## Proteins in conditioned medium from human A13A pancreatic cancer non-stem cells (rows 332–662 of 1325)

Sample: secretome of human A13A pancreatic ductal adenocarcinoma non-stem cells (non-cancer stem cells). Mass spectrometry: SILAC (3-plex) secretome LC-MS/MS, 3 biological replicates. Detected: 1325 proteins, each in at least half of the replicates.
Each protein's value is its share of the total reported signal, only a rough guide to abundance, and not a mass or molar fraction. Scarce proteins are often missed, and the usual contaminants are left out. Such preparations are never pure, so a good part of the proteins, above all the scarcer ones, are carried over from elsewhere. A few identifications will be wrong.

| Gene | Protein | Amount (%) | Annotated in |
| --- | --- | --- | --- |
| RPS13 | Small ribosomal subunit protein uS15 | 0.045 | cytoplasm and nucleus |
| EIF5B | Eukaryotic translation initiation factor 5B | 0.045 | cytoplasm |
| EEF1A2 | Elongation factor 1-alpha 2 | 0.045 | endoplasmic reticulum |
| RAB6A/RAB6B | Ras-related protein Rab-6A | 0.045 | Golgi and cytoplasmic vesicle |
| RPS14 | Small ribosomal subunit protein uS11 | 0.044 | cytoplasm and nucleus |
| RPN1 | Dolichyl-diphosphooligosaccharide--protein glycosyltransferase subunit 1 | 0.044 | endoplasmic reticulum and melanosome |
| MYL6 | Myosin light polypeptide 6 | 0.044 |  |
| GNB2/GNB4 | Guanine nucleotide-binding protein G(I)/G(S)/G(T) subunit beta-2 | 0.043 | cytoplasm and perinuclear region |
| RAB1A | Ras-related protein Rab-1A | 0.043 | Golgi and endoplasmic reticulum |
| SNRPB/SNRPN | Small nuclear ribonucleoprotein-associated proteins B and B' | 0.043 | cytoplasm and cytosol |
| YBX1 | Y-box-binding protein 1 | 0.043 | cytoplasm and nucleus |
| CBX3 | Chromobox protein homolog 3 | 0.043 | nucleus |
| EEF1D | Elongation factor 1-delta | 0.043 | nucleus |
| PSME2 | Proteasome activator complex subunit 2 | 0.043 |  |
| RPL18 | Large ribosomal subunit protein eL18 | 0.042 | cytoplasm and cytosol |
| DDB1 | DNA damage-binding protein 1 | 0.042 | cytoplasm and nucleus |
| GALNT2 | Polypeptide N-acetylgalactosaminyltransferase 2 | 0.042 | Golgi and secreted |
| RPL18A | Large ribosomal subunit protein eL20 | 0.042 | cytoplasm |
| RBBP4 | Histone-binding protein RBBP4 | 0.042 | nucleus and chromosome |
| SRP14 | Signal recognition particle 14 kDa protein | 0.042 | cytoplasm |
| RPL27A | Large ribosomal subunit protein uL15 | 0.042 | cytoplasm |
| ELAVL1 | ELAV-like protein 1 | 0.042 | cytoplasm and nucleus |
| PRKDC | DNA-dependent protein kinase catalytic subunit | 0.041 | nucleus and nucleolus |
| DNAJC9 | DnaJ homolog subfamily C member 9 | 0.041 | nucleus and cytoplasm |
| PCBP1 | Poly(rC)-binding protein 1 | 0.041 | nucleus and cytoplasm |
| UBE2L3 | Ubiquitin-conjugating enzyme E2 L3 | 0.041 | nucleus and cytoplasm |
| NDRG1 | Protein NDRG1 | 0.041 | cytoplasm and cytosol |
| TUBB3 | Tubulin beta-3 chain | 0.041 | cytoplasm and cytoskeleton |
| ATP5F1B | ATP synthase F(1) complex subunit beta, mitochondrial | 0.04 | mitochondrion |
| GSTO1 | Glutathione S-transferase omega-1 | 0.04 | cytoplasm and cytosol |
| RPL21 | Large ribosomal subunit protein eL21 | 0.04 | cytoplasm and cytosol |
| PUF60 | Poly(U)-binding-splicing factor PUF60 | 0.04 | nucleus |
| CAPRIN1 | Caprin-1 | 0.039 | cytoplasm and cytoplasmic ribonucleoprotein granule |
| EIF4B | Eukaryotic translation initiation factor 4B | 0.039 |  |
| TSN | Translin | 0.039 | cytoplasm and nucleus |
| MAPRE1 | Microtubule-associated protein RP/EB family member 1 | 0.039 | cytoplasm and cytoskeleton |
| PTGES3 | Prostaglandin E synthase 3 | 0.038 | cytoplasm |
| TPD52 | Tumor protein D52 | 0.038 |  |
| CALD1 | Caldesmon | 0.038 | cytoplasm and cytoskeleton |
| PSMA2 | Proteasome subunit alpha type-2 | 0.038 | cytoplasm and nucleus |
| SSRP1 | FACT complex subunit SSRP1 | 0.038 | nucleus and nucleolus |
| RPL13 | Large ribosomal subunit protein eL13 | 0.037 | cytoplasm |
| RBM8A | RNA-binding protein 8A | 0.037 | nucleus and cytoplasm |
| IPO7 | Importin-7 | 0.037 | cytoplasm and nucleus |
| NQO1 | NAD(P)H dehydrogenase [quinone] 1 | 0.037 | cytoplasm and cytosol |
| CMPK1 | UMP-CMP kinase | 0.037 | nucleus and cytoplasm |
| RARS1 | Arginine--tRNA ligase, cytoplasmic | 0.037 | cytoplasm and cytosol |
| SF3B2 | Splicing factor 3B subunit 2 | 0.036 | nucleus |
| COPG1 | Coatomer subunit gamma-1 | 0.036 | cytoplasm and Golgi |
| ANP32E | Acidic leucine-rich nuclear phosphoprotein 32 family member E | 0.036 | cytoplasm and nucleus |
| UBE2N/UBE2NL | Ubiquitin-conjugating enzyme E2 N | 0.036 | nucleus and cytoplasm |
| UBA2 | SUMO-activating enzyme subunit 2 | 0.036 | cytoplasm and nucleus |
| GSPT1 | Eukaryotic peptide chain release factor GTP-binding subunit ERF3A | 0.036 |  |
| SRSF2/SRSF8 | Serine/arginine-rich splicing factor 2 | 0.036 | nucleus and nucleoplasm |
| SEPTIN7 | Septin-7 | 0.035 | cytoplasm and chromosome |
| GMDS | GDP-mannose 4,6 dehydratase | 0.035 |  |
| DCTN2 | Dynactin subunit 2 | 0.035 | cytoplasm and cytoskeleton |
| GCLC | Glutamate--cysteine ligase catalytic subunit | 0.035 |  |
| WDR1 | WD repeat-containing protein 1 | 0.035 | cytoplasm and cytoskeleton |
| GOLM1 | Golgi membrane protein 1 | 0.035 | Golgi |
| CDH1 | Cadherin-1 | 0.035 | cell junction and adherens junction |
| LFNG | Beta-1,3-N-acetylglucosaminyltransferase lunatic fringe | 0.035 | Golgi |
| DNAJC8 | DnaJ homolog subfamily C member 8 | 0.035 | nucleus |
| NACA | Nascent polypeptide-associated complex subunit alpha | 0.035 | cytoplasm and nucleus |
| RPL27 | Large ribosomal subunit protein eL27 | 0.035 | cytoplasm and cytosol |
| LASP1 | LIM and SH3 domain protein 1 | 0.035 | cytoplasm and cell cortex |
| SERPINB6 | Serpin B6 | 0.035 | cytoplasm |
| RPL34 | Large ribosomal subunit protein eL34 | 0.035 | cytoplasm and cytosol |
| STRAP | Serine-threonine kinase receptor-associated protein | 0.034 | cytoplasm and nucleus |
| RPL22 | Large ribosomal subunit protein eL22 | 0.034 | cytoplasm |
| RPL19 | Large ribosomal subunit protein eL19 | 0.034 | cytoplasm |
| LCN15 | Lipocalin-15 | 0.034 | secreted |
| ATP2B1 | Plasma membrane calcium-transporting ATPase 1 | 0.034 | cell membrane and basolateral cell membrane |
| SHMT2 | Serine hydroxymethyltransferase, mitochondrial | 0.034 | mitochondrion and cytoplasm |
| SUMF2 | Inactive C-alpha-formylglycine-generating enzyme 2 | 0.034 | endoplasmic reticulum |
| RPL14 | Large ribosomal subunit protein eL14 | 0.033 | cytoplasm |
| PSMB6 | Proteasome subunit beta type-6 | 0.033 | cytoplasm and nucleus |
| MARS1 | Methionine--tRNA ligase, cytoplasmic | 0.033 | cytoplasm and cytosol |
| PAICS | Bifunctional phosphoribosylaminoimidazole carboxylase/phosphoribosylaminoimidazole succinocarboxamide synthetase | 0.033 |  |
| EML4 | Echinoderm microtubule-associated protein-like 4 | 0.033 | cytoplasm and cytoskeleton |
| RUVBL1 | RuvB-like 1 | 0.033 | nucleus and nucleoplasm |
| EEF1B2 | Elongation factor 1-beta | 0.033 |  |
| FH | Fumarate hydratase, mitochondrial | 0.032 | mitochondrion and cytoplasm |
| DDX1 | ATP-dependent RNA helicase DDX1 | 0.032 | nucleus and cytoplasm |
| ATP2A2 | Sarcoplasmic/endoplasmic reticulum calcium ATPase 2 | 0.032 | endoplasmic reticulum and sarcoplasmic reticulum membrane |
| SNRNP70 | U1 small nuclear ribonucleoprotein 70 kDa | 0.032 | nucleus and nucleoplasm |
| WARS1 | Tryptophan--tRNA ligase, cytoplasmic | 0.032 | cytoplasm |
| CCN2 | CCN family member 2 | 0.032 | secreted and extracellular space |
| CPPED1 | Serine/threonine-protein phosphatase CPPED1 | 0.032 | cytoplasm |
| ERP29 | Endoplasmic reticulum resident protein 29 | 0.032 | endoplasmic reticulum and melanosome |
| MYL12A/MYL12B/MYL9 | Myosin regulatory light chain 12A | 0.032 |  |
| SNRPD1 | Small nuclear ribonucleoprotein Sm D1 | 0.032 | cytoplasm and cytosol |
| PRDX3 | Thioredoxin-dependent peroxide reductase, mitochondrial | 0.032 | mitochondrion and cytoplasm |
| RPL7A | Large ribosomal subunit protein eL8 | 0.032 | cytoplasm |
| AKR1A1 | Aldo-keto reductase family 1 member A1 | 0.031 | cytoplasm and cytosol |
| PPL | Periplakin | 0.031 | cell junction and desmosome |
| EIF3B | Eukaryotic translation initiation factor 3 subunit B | 0.031 | cytoplasm and stress granule |
| LUC7L2 | Putative RNA-binding protein Luc7-like 2 | 0.031 | nucleus and nucleoplasm |
| CORO1C | Coronin-1C | 0.031 | cell membrane and cell projection |
| CLIP1 | CAP-Gly domain-containing linker protein 1 | 0.031 | cytoplasm and cytoskeleton |
| MATN2 | Matrilin-2 | 0.031 | secreted |
| CDC37 | Hsp90 co-chaperone Cdc37 | 0.03 | cytoplasm |
| MIA3 | Transport and Golgi organization protein 1 homolog | 0.03 | endoplasmic reticulum |
| SLC25A5 | ADP/ATP translocase 2 | 0.03 | mitochondrion and membrane |
| SNRNP200 | U5 small nuclear ribonucleoprotein 200 kDa helicase | 0.03 | nucleus |
| HNRNPF | Heterogeneous nuclear ribonucleoprotein F | 0.029 | nucleus and nucleoplasm |
| EIF4G1 | Eukaryotic translation initiation factor 4 gamma 1 | 0.029 | cytoplasm and nucleus |
| SF3B4 | Splicing factor 3B subunit 4 | 0.029 | nucleus |
| KARS1 | Lysine--tRNA ligase | 0.029 | cytoplasm and cytosol |
| HLA-A | HLA class I histocompatibility antigen, A alpha chain | 0.029 | cell membrane and endoplasmic reticulum |
| CSRP1 | Cysteine and glycine-rich protein 1 | 0.029 | nucleus |
| EWSR1 | RNA-binding protein EWS | 0.029 | nucleus and cytoplasm |
| COPB1 | Coatomer subunit beta | 0.028 | cytoplasm and Golgi |
| SF3B3 | Splicing factor 3B subunit 3 | 0.028 | nucleus |
| ADI1 | Acireductone dioxygenase | 0.028 | cytoplasm and nucleus |
| ACOT7 | Cytosolic acyl coenzyme A thioester hydrolase | 0.028 | cytoplasm and cytosol |
| KTN1 | Kinectin | 0.028 | endoplasmic reticulum |
| CS | Citrate synthase, mitochondrial | 0.028 | mitochondrion |
| PSMB4 | Proteasome subunit beta type-4 | 0.027 | cytoplasm and nucleus |
| PDAP1 | 28 kDa heat- and acid-stable phosphoprotein | 0.027 |  |
| ALYREF | THO complex subunit 4 | 0.027 | nucleus and cytoplasm |
| SAFB | Scaffold attachment factor B1 | 0.027 | nucleus |
| DSP | Desmoplakin | 0.027 | cell junction and desmosome |
| PRDX6 | Peroxiredoxin-6 | 0.027 | cytoplasm and lysosome |
| FKBP9 | Peptidyl-prolyl cis-trans isomerase FKBP9 | 0.027 | endoplasmic reticulum |
| ARCN1 | Coatomer subunit delta | 0.026 | cytoplasm and Golgi |
| LRRFIP1 | Leucine-rich repeat flightless-interacting protein 1 | 0.026 | nucleus and cytoplasm |
| YWHAH | 14-3-3 protein eta | 0.026 |  |
| RPL26/RPL26L1 | Large ribosomal subunit protein uL24 | 0.026 | cytoplasm |
| RANBP1 | Ran-specific GTPase-activating protein | 0.026 |  |
| EIF2S2 | Eukaryotic translation initiation factor 2 subunit 2 | 0.026 | cytoplasm and cytosol |
| PPP1CA | Serine/threonine-protein phosphatase PP1-alpha catalytic subunit | 0.026 | cytoplasm and nucleus |
| FKBP10 | Peptidyl-prolyl cis-trans isomerase FKBP10 | 0.025 | endoplasmic reticulum |
| ARPC2 | Actin-related protein 2/3 complex subunit 2 | 0.025 | cytoplasm and cytoskeleton |
| MRTO4 | mRNA turnover protein 4 homolog | 0.025 | nucleus and nucleolus |
| JUP | Junction plakoglobin | 0.025 | cell junction and adherens junction |
| RTCB | RNA-splicing ligase RtcB homolog | 0.025 | nucleus and cytoplasm |
| PITPNB | Phosphatidylinositol transfer protein beta isoform | 0.025 | Golgi and endoplasmic reticulum |
| TPP1 | Tripeptidyl-peptidase 1 | 0.025 | lysosome and melanosome |
| PPP2R1A | Serine/threonine-protein phosphatase 2A 65 kDa regulatory subunit A alpha isoform | 0.025 | cytoplasm and nucleus |
| GDF15 | Growth/differentiation factor 15 | 0.025 | secreted |
| HNRNPH3 | Heterogeneous nuclear ribonucleoprotein H3 | 0.025 | nucleus |
| LARS1 | Leucine--tRNA ligase, cytoplasmic | 0.025 | cytoplasm |
| NAXE | NAD(P)H-hydrate epimerase | 0.025 | mitochondrion and secreted |
| THUMPD1 | THUMP domain-containing protein 1 | 0.025 |  |
| GNAI2 | Guanine nucleotide-binding protein G(i) subunit alpha-2 | 0.025 | cytoplasm and cytoskeleton |
| ACTR2 | Actin-related protein 2 | 0.024 | cytoplasm and cytoskeleton |
| DEK | Protein DEK | 0.024 | nucleus |
| SLC16A1 | Monocarboxylate transporter 1 | 0.024 | cell membrane and basolateral cell membrane |
| AKR1C3 | Aldo-keto reductase family 1 member C3 | 0.024 | cytoplasm |
| AK1 | Adenylate kinase isoenzyme 1 | 0.024 | cytoplasm |
| PDCD6IP | Programmed cell death 6-interacting protein | 0.024 | cytoplasm and cytosol |
| LAMC1 | Laminin subunit gamma-1 | 0.024 | secreted and extracellular space |
| RPL23A | Large ribosomal subunit protein uL23 | 0.024 | cytoplasm and nucleus |
| PLS3 | Plastin-3 | 0.023 | cytoplasm |
| CTNNA1 | Catenin alpha-1 | 0.023 | cytoplasm and cytoskeleton |
| SF3B1 | Splicing factor 3B subunit 1 | 0.023 | nucleus |
| TUBA1A | Tubulin alpha-1A chain | 0.023 | cytoplasm and cytoskeleton |
| ABCF1 | ATP-binding cassette sub-family F member 1 | 0.023 | cytoplasm and nucleus |
| ZNF207 | BUB3-interacting and GLEBS motif-containing protein ZNF207 | 0.023 | nucleus and chromosome |
| BZW1 | eIF5-mimic protein 2 | 0.023 |  |
| RHOA/RHOC | Transforming protein RhoA | 0.023 | cell membrane and cytoplasm |
| ENO2 | Gamma-enolase | 0.023 | cytoplasm and cell membrane |
| LSR | Lipolysis-stimulated lipoprotein receptor | 0.023 | cell membrane and cell junction |
| HMGB3 | High mobility group protein B3 | 0.023 | nucleus and chromosome |
| NANS | N-acetylneuraminate-9-phosphate synthase | 0.023 |  |
| BZW2 | eIF5-mimic protein 1 | 0.022 | cytoplasm |
| SLC7A5 | Large neutral amino acids transporter small subunit 1 | 0.022 | apical cell membrane and cell membrane |
| RPL13A/RPL13AP3 | Large ribosomal subunit protein uL13 | 0.022 | cytoplasm |
| LAMB1 | Laminin subunit beta-1 | 0.022 | secreted and extracellular space |
| PSMD13 | 26S proteasome non-ATPase regulatory subunit 13 | 0.022 |  |
| EIF3L | Eukaryotic translation initiation factor 3 subunit L | 0.022 | cytoplasm |
| HAGH | Hydroxyacylglutathione hydrolase, mitochondrial | 0.022 | mitochondrion and cytoplasm |
| MATR3 | Matrin-3 | 0.022 | nucleus |
| DDX17 | Probable ATP-dependent RNA helicase DDX17 | 0.022 | nucleus and nucleolus |
| RPS20 | Small ribosomal subunit protein uS10 | 0.022 | cytoplasm |
| SEC23B | Protein transport protein Sec23B | 0.022 | cytoplasmic vesicle and copii-coated vesicle membrane |
| SNRPD3 | Small nuclear ribonucleoprotein Sm D3 | 0.022 | cytoplasm and cytosol |
| NARS1 | Asparagine--tRNA ligase, cytoplasmic | 0.022 | cytoplasm |
| EIF3G | Eukaryotic translation initiation factor 3 subunit G | 0.021 | cytoplasm and nucleus |
| EPS15L1 | Epidermal growth factor receptor substrate 15-like 1 | 0.021 | cell membrane and nucleus |
| LRPPRC | Leucine-rich PPR motif-containing protein, mitochondrial | 0.021 | mitochondrion and nucleus |
| SEMA3A | Semaphorin-3A | 0.021 | secreted |
| RPL32 | Large ribosomal subunit protein eL32 | 0.021 | cytoplasm |
| RANBP2 | E3 SUMO-protein ligase RanBP2 | 0.021 | nucleus and nuclear pore complex |
| LRRC59 | Leucine-rich repeat-containing protein 59 | 0.021 | microsome membrane and endoplasmic reticulum |
| ATP6V1B2 | V-type proton ATPase subunit B, brain isoform | 0.021 | apical cell membrane and melanosome |
| MAGOH/MAGOHB | Protein mago nashi homolog | 0.021 | nucleus and cytoplasm |
| PFN2 | Profilin | 0.021 |  |
| EIF3F | Eukaryotic translation initiation factor 3 subunit F | 0.021 | cytoplasm |
| ETF1 | Eukaryotic peptide chain release factor subunit 1 | 0.021 | cytoplasm |
| NAP1L1 | Nucleosome assembly protein 1-like 1 | 0.02 | nucleus and melanosome |
| SRM | Spermidine synthase | 0.02 |  |
| PLEC | Plectin | 0.02 | cytoplasm and cytoskeleton |
| EIF3I | Eukaryotic translation initiation factor 3 subunit I | 0.02 | cytoplasm |
| RPS12 | Small ribosomal subunit protein eS12 | 0.02 | cytoplasm and nucleus |
| GLO1 | Lactoylglutathione lyase | 0.02 |  |
| PRDX4 | Peroxiredoxin-4 | 0.02 | cytoplasm and endoplasmic reticulum |
| CTSZ | Cathepsin Z | 0.02 | lysosome |
| RPS7 | Small ribosomal subunit protein eS7 | 0.02 | cytoplasm and cytoskeleton |
| MAP4 | Microtubule-associated protein 4 | 0.02 | cytoplasm and cytoskeleton |
| LTA4H | Leukotriene A-4 hydrolase | 0.02 | cytoplasm |
| NSFL1C | NSFL1 cofactor p47 | 0.02 | nucleus and Golgi |
| VARS1 | Valine--tRNA ligase | 0.02 |  |
| NUCKS1 | Nuclear ubiquitous casein and cyclin-dependent kinase substrate 1 | 0.019 | nucleus and chromosome |
| PSMC6 | 26S proteasome regulatory subunit 10B | 0.019 | cytoplasm and nucleus |
| H1-2/H1-4/H1-3 | Histone H1.2 | 0.019 | nucleus and chromosome |
| HEXA | Beta-hexosaminidase subunit alpha | 0.019 | lysosome |
| DUT | Deoxyuridine 5'-triphosphate nucleotidohydrolase, mitochondrial | 0.019 | nucleus and mitochondrion |
| DTD1 | D-aminoacyl-tRNA deacylase 1 | 0.019 | nucleus and cytoplasm |
| ANG | Angiogenin | 0.019 | secreted and nucleus |
| LMAN2 | Vesicular integral-membrane protein VIP36 | 0.019 | endoplasmic reticulum and Golgi |
| MYO1D | Unconventional myosin-Id | 0.018 | cytoplasm and perikaryon |
| IDI1 | Isopentenyl-diphosphate Delta-isomerase 1 | 0.018 | peroxisome |
| RAB2A/RAB2B | Ras-related protein Rab-2A | 0.018 | endoplasmic reticulum and melanosome |
| RTN4 | Reticulon-4 | 0.018 | endoplasmic reticulum and cell membrane |
| RUVBL2 | RuvB-like 2 | 0.018 | nucleus and nucleoplasm |
| UBE2I | SUMO-conjugating enzyme UBC9 | 0.018 | nucleus and cytoplasm |
| PSMD2 | 26S proteasome non-ATPase regulatory subunit 2 | 0.018 |  |
| SERPINE2 | Glia-derived nexin | 0.018 | secreted and extracellular space |
| HK1 | Hexokinase-1 | 0.018 | mitochondrion and cytoplasm |
| S100A4 | Protein S100-A4 | 0.018 | secreted and nucleus |
| AK2 | Adenylate kinase 2, mitochondrial | 0.018 | mitochondrion |
| MYH14 | Myosin-14 | 0.017 |  |
| PSMC2 | 26S proteasome regulatory subunit 7 | 0.017 | cytoplasm |
| AKAP8L | A-kinase anchor protein 8-like | 0.017 | nucleus and pml body |
| CBR1 | Carbonyl reductase [NADPH] 1 | 0.017 | cytoplasm |
| BLMH | Bleomycin hydrolase | 0.017 | cytoplasm and cytoplasmic granule |
| SHMT1 | Serine hydroxymethyltransferase, cytosolic | 0.017 | cytoplasm |
| SUMO2 | Small ubiquitin-related modifier 2 | 0.017 | nucleus and pml body |
| DCTPP1 | dCTP pyrophosphatase 1 | 0.017 | mitochondrion and nucleus |
| LAMB3 | Laminin subunit beta-3 | 0.017 | secreted and extracellular space |
| RPS28 | Small ribosomal subunit protein eS28 | 0.017 | cytoplasm and cytosol |
| GDI1 | Rab GDP dissociation inhibitor alpha | 0.017 | cytoplasm and Golgi |
| SF1 | Splicing factor 1 | 0.017 | nucleus |
| CTHRC1 | Collagen triple helix repeat-containing protein 1 | 0.017 | secreted and extracellular space |
| TCERG1 | Transcription elongation regulator 1 | 0.016 | nucleus |
| RAB11FIP1 | Rab11 family-interacting protein 1 | 0.016 | recycling endosome and cytoplasmic vesicle |
| SKP1 | S-phase kinase-associated protein 1 | 0.016 |  |
| PCBP2 | Poly(rC)-binding protein 2 | 0.016 | nucleus and cytoplasm |
| SNRPA | U1 small nuclear ribonucleoprotein A | 0.016 | nucleus |
| VDAC2 | Non-selective voltage-gated ion channel VDAC2 | 0.016 | mitochondrion and membrane |
| CHD4 | Chromodomain-helicase-DNA-binding protein 4 | 0.016 | nucleus and cytoplasm |
| RPL24 | Large ribosomal subunit protein eL24 | 0.016 | cytoplasm |
| GNAS | Guanine nucleotide-binding protein G(s) subunit alpha isoforms XLas | 0.016 | cell membrane and apical cell membrane |
| PSME3 | Proteasome activator complex subunit 3 | 0.016 | nucleus and cytoplasm |
| DYNLL1/DYNLL2 | Dynein light chain 1, cytoplasmic | 0.016 | cytoplasm and cytoskeleton |
| OAT | Ornithine aminotransferase, mitochondrial | 0.016 | mitochondrion |
| S100A11 | Protein S100-A11 | 0.016 | cytoplasm and nucleus |
| GLRX3 | Glutaredoxin-3 | 0.016 | cytoplasm and cytosol |
| TMPO | Lamina-associated polypeptide 2, isoform alpha | 0.016 | nucleus and chromosome |
| COL22A1 | Collagen alpha-1(XXII) chain | 0.016 | secreted and extracellular space |
| EIF4A3 | Eukaryotic initiation factor 4A-III | 0.016 | nucleus and cytoplasm |
| EIF6 | Eukaryotic translation initiation factor 6 | 0.016 | cytoplasm and nucleus |
| RNPEP | Aminopeptidase B | 0.016 | secreted |
| RCC1 | Regulator of chromosome condensation | 0.016 | nucleus and chromosome |
| SRSF3 | Serine/arginine-rich splicing factor 3 | 0.016 | nucleus and cytoplasm |
| RPS10/RPS10P5 | Small ribosomal subunit protein eS10 | 0.016 | cytoplasm and nucleus |
| FTL | Ferritin light chain | 0.016 | cytoplasmic vesicle and autophagosome |
| HDGFL3 | Hepatoma-derived growth factor-related protein 3 | 0.015 | nucleus |
| RPL23 | Large ribosomal subunit protein uL14 | 0.015 | cytoplasm |
| RAB11A/RAB11B | Ras-related protein Rab-11A | 0.015 | cell membrane and endosome membrane |
| PLOD1 | Procollagen-lysine,2-oxoglutarate 5-dioxygenase 1 | 0.015 | rough endoplasmic reticulum membrane |
| SNRPD2 | Small nuclear ribonucleoprotein Sm D2 | 0.015 | cytoplasm and cytosol |
| PSMC3 | 26S proteasome regulatory subunit 6A | 0.015 | cytoplasm and nucleus |
| SRSF6 | Serine/arginine-rich splicing factor 6 | 0.015 | nucleus |
| PSAP | Prosaposin | 0.015 | lysosome and secreted |
| EIF2S3/EIF2S3B | Eukaryotic translation initiation factor 2 subunit 3 | 0.015 | cytoplasm and cytosol |
| DPP3 | Dipeptidyl peptidase 3 | 0.015 | cytoplasm and cytosol |
| SNRPE | Small nuclear ribonucleoprotein E | 0.015 | cytoplasm and cytosol |
| PSMD1 | 26S proteasome non-ATPase regulatory subunit 1 | 0.015 |  |
| GSR | Glutathione reductase, mitochondrial | 0.015 | mitochondrion and cytoplasm |
| GSTK1 | Glutathione S-transferase kappa 1 | 0.015 | peroxisome |
| RAB14 | Ras-related protein Rab-14 | 0.015 | recycling endosome and early endosome membrane |
| IPO5 | Importin-5 | 0.015 | cytoplasm and nucleus |
| ATP5F1A | ATP synthase F(1) complex subunit alpha, mitochondrial | 0.015 | mitochondrion and cell membrane |
| ALDH1A1 | Aldehyde dehydrogenase 1A1 | 0.015 | cytoplasm and cytosol |
| SEPTIN9 | Septin-9 | 0.015 | cytoplasm and cytoskeleton |
| AIMP2 | Aminoacyl tRNA synthase complex-interacting multifunctional protein 2 | 0.015 | cytoplasm and cytosol |
| RPL28 | Large ribosomal subunit protein eL28 | 0.015 | cytoplasm |
| YARS1 | Tyrosine--tRNA ligase, cytoplasmic | 0.014 | cytoplasm and nucleus |
| USO1 | General vesicular transport factor p115 | 0.014 | cytoplasm and cytosol |
| RPS5 | Small ribosomal subunit protein uS7 | 0.014 | cytoplasm and nucleus |
| FEN1 | Flap endonuclease 1 | 0.014 | nucleus and nucleolus |
| ACSL3 | Fatty acid CoA ligase Acsl3 | 0.014 | mitochondrion and peroxisome |
| ARPC1A | Actin related protein 2/3 complex subunit 1A | 0.014 |  |
| SMARCC1 | SWI/SNF complex subunit SMARCC1 | 0.014 | nucleus and cytoplasm |
| PSMD3 | 26S proteasome non-ATPase regulatory subunit 3 | 0.014 |  |
| FARSB | Phenylalanine--tRNA ligase beta subunit | 0.014 | cytoplasm |
| SERPINE1 | Plasminogen activator inhibitor 1 | 0.014 | secreted |
| GFUS | GDP-L-fucose synthase | 0.014 |  |
| PRDX5 | Peroxiredoxin-5, mitochondrial | 0.014 | mitochondrion and cytoplasm |
| CTSC | Dipeptidyl peptidase 1 | 0.014 | lysosome |
| LAMA4 | Laminin subunit alpha-4 | 0.014 | secreted and extracellular space |
| FARSA | Phenylalanine--tRNA ligase alpha subunit | 0.014 | cytoplasm |
| U2AF2 | Splicing factor U2AF 65 kDa subunit | 0.014 | nucleus |
| IDH3B | Isocitrate dehydrogenase [NAD] subunit beta, mitochondrial | 0.014 | mitochondrion |
| SRRT | Serrate RNA effector molecule homolog | 0.014 | nucleus and nucleoplasm |
| SCGN | Secretagogin | 0.014 | cytoplasm and secreted |
| DAG1 | Dystroglycan 1 | 0.014 | secreted and extracellular space |
| RO60 | RNA-binding protein RO60 | 0.013 | cytoplasm |
| PNPO | Pyridoxine-5'-phosphate oxidase | 0.013 |  |
| OTUB1 | Ubiquitin thioesterase OTUB1 | 0.013 | cytoplasm |
| CLTA | Clathrin light chain A | 0.013 | cytoplasmic vesicle membrane and membrane |
| RPL35 | Large ribosomal subunit protein uL29 | 0.013 | cytoplasm |
| UGP2 | UTP--glucose-1-phosphate uridylyltransferase | 0.013 | cytoplasm |
| PSMD11 | 26S proteasome non-ATPase regulatory subunit 11 | 0.013 | nucleus and cytoplasm |
| KPNA4 | Importin subunit alpha-3 | 0.013 | cytoplasm and nucleus |
| SERPINH1 | Serpin H1 | 0.013 | endoplasmic reticulum |
| PSMC5 | 26S proteasome regulatory subunit 8 | 0.013 | cytoplasm and nucleus |
| ARPC3 | Actin-related protein 2/3 complex subunit 3 | 0.013 | cytoplasm and cytoskeleton |
| CEMIP2 | Cell surface hyaluronidase CEMIP2 | 0.013 | cell membrane |
| SEPTIN11 | Septin-11 | 0.013 | cytoplasm and cytoskeleton |
| AP2B1 | AP-2 complex subunit beta | 0.013 | cell membrane and membrane |
| CTPS1 | CTP synthase 1 | 0.013 | cytoplasm and cytosol |
| TUBB8 | Tubulin beta-8 chain | 0.013 | cytoplasm and cytoskeleton |
| TNFRSF11B | Tumor necrosis factor receptor superfamily member 11B | 0.013 | secreted |
| DNAJB1 | DnaJ homolog subfamily B member 1 | 0.013 | cytoplasm and nucleus |
| MACROH2A1 | Core histone macro-H2A.1 | 0.013 | nucleus and chromosome |
| RPL36AL/RPL36A | Ribosomal protein eL42-like | 0.013 | cytoplasm |
| GNS | N-acetylglucosamine-6-sulfatase | 0.013 | lysosome |
| USP14 | Ubiquitin carboxyl-terminal hydrolase 14 | 0.013 | cytoplasm and cell membrane |
| GART | Trifunctional purine biosynthetic protein adenosine-3 | 0.012 |  |
| SMOC2 | SPARC-related modular calcium-binding protein 2 | 0.012 | secreted and extracellular space |
| EIF4H | Eukaryotic translation initiation factor 4H | 0.012 | cytoplasm and perinuclear region |
| NSF | Vesicle-fusing ATPase | 0.012 | cytoplasm |
| TP53BP1 | TP53-binding protein 1 | 0.012 | nucleus and chromosome |
| SLC1A5 | Neutral amino acid transporter B(0) | 0.012 | cell membrane and melanosome |
| INPP1 | Inositol polyphosphate 1-phosphatase | 0.012 |  |
| SF3A2 | Splicing factor 3A subunit 2 | 0.012 | nucleus |
| PGM1 | Phosphoglucomutase-1 | 0.012 | cytoplasm |